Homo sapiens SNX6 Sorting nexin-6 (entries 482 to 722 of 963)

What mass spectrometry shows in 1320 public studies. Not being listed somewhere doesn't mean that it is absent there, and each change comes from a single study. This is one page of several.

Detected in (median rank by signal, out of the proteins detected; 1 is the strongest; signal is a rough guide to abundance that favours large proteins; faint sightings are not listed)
- bone marrow plasma cells; rank 1600 of 4900 (2 studies, 1200 to 1900)
- organotypic epidermis; rank 1800 of 6700 (1 study)
- temporal cortex; rank 1600 of 4800 (2 studies, 1500 to 1600)
- MCF10A cells; rank 1500 of 4500 (10 studies, middle half 1300 to 2100)
- A673 cells; rank 1700 of 5900 (2 studies, 1500 to 2000)
- KYSE-270 cells; rank 2000 of 8300 (1 study)
- K562 cells; rank 1800 of 6000 (22 studies, middle half 1400 to 2100)
- DLD-1 cells; rank 1500 of 4200 (8 studies, middle half 1300 to 1900)
- EOL-1 cells; rank 1700 of 5900 (1 study)
- Flp-In T-REx 293 cells; rank 2100 of 8300 (1 study)
- Capan-2 cells; rank 1100 of 2400 (3 studies, 980 to 1200)
- lung adenocarcinoma cells; rank 1900 of 7100 (2 studies, 1700 to 2100)
- pelvis bone marrow; rank 1700 of 5500 (1 study)
- cerebral cortex; rank 1700 of 5500 (4 studies, 1600 to 1900)
- MDA-MB-415 cells; rank 1400 of 4000 (1 study)
- WPMY-1 cells; rank 1300 of 3100 (1 study)
- intestinal epithelial cell monolayers; rank 1700 of 5500 (1 study)
- colon goblet cells; rank 1900 of 6800 (1 study)
- HEL cells; rank 1700 of 5500 (1 study)
- HL-60 cells; rank 1800 of 5800 (2 studies, 1500 to 2000)
- KG-1 cells; rank 1800 of 6000 (1 study)
- ascending colon; rank 1100 of 2300 (1 study)
- amygdala; rank 950 of 1700 (1 study)
- HepAD38 cells; rank 1500 of 4400 (1 study)
- 3D bone model; rank 1300 of 3300 (1 study)
- A431 cells; rank 1800 of 6200 (4 studies, 1600 to 2500)
- AsPC-1 cells; rank 1500 of 4000 (3 studies, 1400 to 1900)
- LM3 cells; rank 1700 of 5300 (1 study)
- MM6 cells; rank 1800 of 5900 (1 study)
- granulosa cells; rank 1500 of 4000 (4 studies, 1200 to 1700)
- HepG2 cells; rank 1800 of 6000 (20 studies, middle half 1100 to 2200)
- HPDE cells; rank 1200 of 2500 (1 study)
- Huh7 cells (Homo sapiens with SARS coronavirus); rank 1900 of 6500 (1 study)
- H441 cells; rank 2000 of 7600 (3 studies, 1900 to 2400)
- UT-7 cells; rank 1800 of 5900 (1 study)
- enteroids; rank 1900 of 6300 (1 study)
- glioblastoma stem cells; rank 1400 of 3400 (1 study)
- AC16 cells; rank 1900 of 6500 (2 studies, 1600 to 2200)
- HK-2 cells; rank 1600 of 4600 (2 studies, 700 to 2500)
- carotid artery; rank 1100 of 2200 (1 study)
- blood neutrophils; rank 1500 of 3900 (8 studies, middle half 1300 to 1500)
- pancreatic cancer cells; rank 1900 of 6300 (3 studies, 430 to 2300)
- ERα-CALUX cells; rank 1600 of 4700 (1 study)
- induced hepatocytes; rank 1800 of 5900 (1 study)
- bladder cancer cell lines; rank 1700 of 4900 (1 study)
- blood; rank 1400 of 3400 (1 study)
- tumor-associated macrophages; rank 1600 of 4700 (2 studies, 520 to 2700)
- NCI-H23 cells; rank 1800 of 6100 (2 studies, 1700 to 2000)
- tumor pericytes; rank 1800 of 5600 (1 study)
- MKN45 cells; rank 1200 of 2400 (1 study)
- H4 cells; rank 1700 of 5100 (1 study)
- KMS-34 cells; rank 1600 of 4700 (1 study)
- 22Rv1 cells; rank 1700 of 5100 (8 studies, middle half 1300 to 2000)
- N/TERT keratinocytes; rank 1600 of 4700 (1 study)
- entorhinal cortex; rank 1700 of 4800 (1 study)
- lymph node perfusate; rank 920 of 1500 (1 study)
- brainstem; rank 1500 of 4000 (1 study)
- neural stem cell spheroids; rank 1200 of 2600 (1 study)
- MUTZ-3 cells; rank 1500 of 4200 (1 study)
- OMM2.5 cells; rank 1400 of 3400 (1 study)
- A549-ACE2 cells (Homo sapiens with Severe acute respiratory syndrome coronavirus 2); rank 1800 of 5700 (3 studies, 590 to 2200)
- substantia nigra; rank 1700 of 5000 (2 studies, 1200 to 2200)
- aortic valve; rank 1500 of 3800 (1 study)
- SIG-M5 cells; rank 1800 of 5800 (1 study)
- induced regulatory T cells; rank 1400 of 3500 (1 study)
- mature scar; rank 900 of 1400 (1 study)
- HT-1080 cells; rank 1700 of 5000 (5 studies, 990 to 1800)
- OCI cells; rank 1300 of 2900 (1 study)
- low-density neutrophils; rank 1400 of 3200 (1 study)
- Kasumi-1 cells; rank 1600 of 4500 (3 studies, 600 to 1600)
- T2 cells; rank 1700 of 4700 (1 study)
- colorectal tumor; rank 1500 of 4000 (5 studies, 1400 to 1700)
- peripheral blood AML blasts; rank 1800 of 5500 (1 study)
- kidney organoids; rank 1500 of 3800 (2 studies)
- SK-MEL-2 cells; rank 2000 of 6600 (1 study)
- astrocytes (Homo sapiens with Human immunodeficiency virus 1 with Severe acute respiratory syndrome coronavirus 2); rank 1800 of 5600 (1 study)
- SK-MEL-28 cells; rank 2000 of 7000 (2 studies, 2000 to 2100)
- KG-1a cells; rank 1900 of 6000 (1 study)
- A549-ACE2 cells; rank 1800 of 5700 (3 studies, 680 to 2100)
- thymus; rank 1400 of 3100 (1 study)
- paraganglioma; rank 1400 of 3500 (1 study)
- iris; rank 1300 of 2800 (1 study)
- astrocytes; rank 1600 of 4000 (3 studies, 1300 to 1600)
- cardiac microtissue; rank 1400 of 3300 (1 study)
- kidney; rank 1400 of 3200 (7 studies, 1300 to 2500)
- iPSC-derived cardiomyocyte differentiation culture; rank 1600 of 4400 (1 study)
- AMO-1 cells; rank 1600 of 3900 (2 studies, 640 to 2500)
- fibroblasts (Homo sapiens with Human betaherpesvirus 5); rank 2100 of 6900 (1 study)
- activated CD4+ T cells; rank 1500 of 3400 (1 study)
- LP-1 cells; rank 2300 of 8100 (1 study)
- bronchial epithelial cells (Homo sapiens with Severe acute respiratory syndrome-related coronavirus); rank 1800 of 5400 (1 study)
- pluripotent stem cell-derived neurons; rank 1600 of 4100 (1 study)
- Huh7 cells; rank 2100 of 7200 (11 studies, middle half 1800 to 2700)
- CD8+ CAR-T cells; rank 2000 of 6400 (1 study)
- epidermis; rank 1300 of 2600 (1 study)
- colorectal cancer organoids; rank 2000 of 6200 (3 studies, 980 to 2200)
- HBEC3-KT cells; rank 1700 of 4600 (1 study)
- bronchial epithelial cells; rank 1900 of 5500 (1 study)
- UM-UC-3 cells; rank 1600 of 4100 (2 studies, 1200 to 2100)
- OPM-2 cells; rank 2300 of 8100 (1 study)
- cultured adipocytes; rank 2000 of 6000 (1 study)
- NCI-H838 cells; rank 1400 of 3100 (1 study)
- neuroepithelial stem cells; rank 1400 of 3200 (1 study)
- MCF7-TR cells; rank 1400 of 3100 (1 study)
- ovary; rank 1500 of 3600 (2 studies, 1200 to 1900)
- HepaRG cells; rank 1200 of 2200 (2 studies)
- liver metastasis; rank 2100 of 7000 (1 study)
- SK-BR-3 cells; rank 1900 of 5700 (2 studies)
- Expi293F cells; rank 1500 of 3400 (1 study)
- SUIT-2 cells; rank 1200 of 2300 (2 studies)
- liver; rank 1800 of 4700 (19 studies, middle half 1400 to 2100)
- gingival crevicular fluid (Homo sapiens with microbial community); rank 1300 of 2500 (1 study)
- thrombus; rank 1200 of 2300 (1 study)
- intestinal organoid monolayers (Homo sapiens with microbial community); rank 2100 of 6300 (1 study)
- MDA-MB-468 cells; rank 1900 of 5600 (5 studies, 1300 to 2100)
- pancreas; rank 1700 of 4500 (5 studies, 1400 to 2100)
- HPAF-II cells; rank 1600 of 3800 (2 studies, 1500 to 1700)
- brain; rank 1700 of 4500 (4 studies, 1000 to 2000)
- MelJuSo cells; rank 1800 of 5000 (2 studies, 1700 to 2000)
- meninges; rank 1400 of 2800 (2 studies, 1100 to 1700)
- SUIT-2.028 cells; rank 1100 of 1700 (1 study)
- ME-1 cells; rank 2000 of 5800 (1 study)
- prostate; rank 1800 of 4700 (2 studies, 1500 to 2100)
- HPAC cells; rank 1300 of 2400 (3 studies, 1100 to 1300)
- LNCaP cells; rank 1800 of 5000 (8 studies, middle half 1600 to 2300)
- CD34+ bone marrow cells; rank 1700 of 4100 (1 study)
- U251 cells; rank 1900 of 5400 (3 studies, 1400 to 2700)
- lung alveoli; rank 1100 of 1700 (1 study)
- cardiac organoids; rank 1900 of 5200 (2 studies, 1700 to 2100)
- colon cancer cells; rank 2100 of 6100 (1 study)
- dermis; rank 1300 of 2500 (2 studies, 1100 to 1500)
- olfactory bulb; rank 1400 of 3000 (2 studies, 1400 to 1500)
- PL-21 cells; rank 2000 of 5700 (1 study)
- HSMM-C3 cells; rank 1700 of 4100 (1 study)
- interventricular septum; rank 2000 of 5400 (1 study)
- HGEK-16 gingival keratinocytes (Homo sapiens with Aggregatibacter actinomycetemcomitans); rank 1500 of 3300 (1 study)
- VCaP cells; rank 2100 of 6300 (2 studies, 2000 to 2200)
- prostate cancer cells; rank 2400 of 8400 (2 studies, 1800 to 3000)
- low-grade serous ovarian cancer cells; rank 1600 of 3400 (1 study)
- ocular surface; rank 1100 of 1600 (1 study)
- bronchial epithelial cells (Homo sapiens with Severe acute respiratory syndrome coronavirus 2); rank 2000 of 5400 (1 study)
- JHOC-5 cells; rank 2200 of 6900 (2 studies, 2100 to 2400)
- SET-2 cells; rank 2100 of 5900 (1 study)
- OCI-AML3 cells; rank 1800 of 4300 (3 studies, 1200 to 2100)
- A431/CCKBR cells; rank 1600 of 3500 (1 study)
- N/TERT-1 keratinocytes; rank 2300 of 6900 (1 study)
- placenta; rank 1100 of 1600 (3 studies, 560 to 1100)
- adipose-derived stem cells; rank 1500 of 3100 (1 study)
- 2102Ep cells; rank 1500 of 3200 (1 study)
- A375 cells; rank 2100 of 5900 (12 studies, middle half 1900 to 2200)
- cortical neurons; rank 1300 of 2200 (1 study)
- adipose tissue mast cells; rank 1500 of 3000 (1 study)
- Huh7 cells (Homo sapiens with MERS coronavirus); rank 2300 of 6900 (1 study)
- lymph node; rank 1200 of 2000 (1 study)
- umbilical cord blood; rank 1300 of 2200 (1 study)
- jejunal mucosa; rank 2200 of 6400 (1 study)
- breast cell lines; rank 1300 of 2300 (1 study)
- dentate gyrus; rank 1900 of 4900 (1 study)
- heart left ventricle; rank 2300 of 6800 (2 studies, 1000 to 3500)
- JJN-3 cells; rank 2500 of 8400 (1 study)
- transplanted colon organoids; rank 1900 of 4700 (1 study)
- NUGC-4 cells; rank 1300 of 2300 (1 study)
- pancreatic stellate cells; rank 1800 of 4200 (1 study)
- stratum corneum; rank 1600 of 3500 (1 study)
- THP-1 cells (Homo sapiens with Semliki Forest virus); rank 1900 of 4900 (1 study)
- NCH82 cells; rank 1400 of 2600 (1 study)
- LN-18 cells; rank 1300 of 2300 (1 study)
- differentiated neurons; rank 1600 of 3200 (1 study)
- teratoma; rank 1600 of 3400 (1 study)
- brainstem organoids; rank 1500 of 3000 (1 study)
- SNU-387 cells; rank 2200 of 6300 (2 studies, 1500 to 2900)
- 143B cells; rank 1900 of 4500 (1 study)
- LUHMES cells; rank 1900 of 4700 (2 studies, 1500 to 2300)
- WaGa cells (Homo sapiens with Merkel cell polyomavirus); rank 1800 of 4200 (1 study)
- left ventricle myocardium; rank 1500 of 2700 (1 study)
- colon organoids; rank 2100 of 5400 (2 studies, 2000 to 2200)
- NB4 cells; rank 2000 of 4900 (2 studies, 1700 to 2200)
- amnion; rank 1300 of 2100 (1 study)
- sperm; rank 2000 of 5000 (5 studies, 780 to 2500)
- Hs 766T cells; rank 1400 of 2400 (2 studies, 1300 to 1400)
- Huh1 cells; rank 2200 of 5900 (2 studies, 2100 to 2300)
- iPS cells; rank 1700 of 3400 (5 studies, 1000 to 2300)
- tonsil; rank 1700 of 3600 (2 studies, 1200 to 2200)
- SD-1 cells; rank 2200 of 5700 (1 study)
- SKM-1 cells; rank 2200 of 6000 (1 study)
- honeycomb cyst airway; rank 1700 of 3500 (1 study)
- hTERT-BJ-5ta fibroblasts; rank 1400 of 2300 (1 study)
- MEG-01 cells; rank 2500 of 7300 (2 studies, 1700 to 3200)
- kidney tubules; rank 2000 of 5000 (1 study)
- craniopharyngioma; rank 1700 of 3600 (1 study)
- muscle-tendon tissue; rank 1600 of 3000 (1 study)
- temporal artery; rank 1900 of 4200 (1 study)
- right atrial appendage; rank 1800 of 3900 (1 study)
- triple-negative breast cancer cells; rank 1400 of 2300 (1 study)
- skeletal muscle; rank 2000 of 4400 (4 studies, 280 to 2800)
- air-liquid interface bronchial epithelial cultures (Homo sapiens with Rhinovirus C); rank 1300 of 1900 (1 study)
- cerebellum; rank 1800 of 3700 (5 studies, 1600 to 2000)
- SK-N-BE(2) cells (Homo sapiens with Human alphaherpesvirus 3); rank 2200 of 5600 (1 study)
- CHLA-266 cells; rank 1500 of 2700 (1 study)
- thyroid gland; rank 1900 of 4100 (2 studies, 1600 to 2200)
- A2780 cells; rank 2500 of 7300 (3 studies, 1400 to 3000)
- occipital cortex; rank 1800 of 3800 (1 study)
- anus; rank 1500 of 2600 (1 study)
- left ventricle; rank 2100 of 5000 (5 studies, 1400 to 2500)
- MKL-1 cells (Homo sapiens with Merkel cell polyomavirus); rank 1900 of 3900 (1 study)
- skin mast cells; rank 1600 of 2900 (1 study)
- temporal lobe; rank 1800 of 3800 (1 study)
- HEL92.1.7 cells; rank 2300 of 5800 (1 study)
- PeTa cells; rank 1800 of 3700 (1 study)
- A549-ACE2 cells (Homo sapiens with Severe acute respiratory syndrome-related coronavirus); rank 2300 of 5700 (1 study)
- urothelial tumoroids; rank 1900 of 3800 (1 study)
- HGEK-16 gingival keratinocytes (Homo sapiens with Aggregatibacter aphrophilus); rank 1800 of 3300 (1 study)
- ReN-derived astrocytes; rank 1500 of 2300 (1 study)
- lymphoblastoid cells; rank 1800 of 3600 (2 studies, 1600 to 2000)
- GP2d cells; rank 2400 of 6200 (1 study)
- C3A cells; rank 1800 of 3400 (1 study)
- acute myeloid leukemia cells; rank 2000 of 4300 (1 study)
- KBM-7 cells; rank 2700 of 7500 (1 study)
- exocrine pancreas; rank 2400 of 5800 (2 studies, 2200 to 2500)
- intestine; rank 1400 of 2200 (1 study)
- esophageal epithelium; rank 1600 of 2500 (1 study)
- pancreatic cancer cell lines; rank 1900 of 3500 (1 study)
- MM.1S cells; rank 2300 of 5600 (8 studies, middle half 1500 to 2400)
- medulla oblongata; rank 1700 of 2900 (1 study)
- hESC-derived organoids; rank 2700 of 7200 (1 study)
- ChiPS4 cells; rank 2000 of 3900 (1 study)
- bile duct; rank 2200 of 4600 (1 study)
- HGEK-16 gingival keratinocytes; rank 1800 of 3100 (1 study)
- right ventricle myocardium; rank 1700 of 2600 (1 study)
- HEK293A cells; rank 2100 of 4400 (1 study)
- CD8+ T cells; rank 1700 of 2600 (3 studies, 1200 to 2000)
- RT-112 cells; rank 1600 of 2600 (1 study)
- diffuse intrinsic pontine glioma cells; rank 1900 of 3300 (1 study)
- 451Lu cells; rank 2000 of 4000 (1 study)
- 786-O cells; rank 1500 of 2200 (1 study)
- IGROV1 cells; rank 2400 of 5200 (1 study)
- jejunal enteroids; rank 2700 of 6700 (1 study)
- SW1463 cells; rank 3000 of 8600 (1 study)
- SQ20B cells; rank 1900 of 3200 (1 study)
- pluripotent stem cells; rank 2500 of 5600 (1 study)
- JSQ-3 cells; rank 1900 of 3300 (1 study)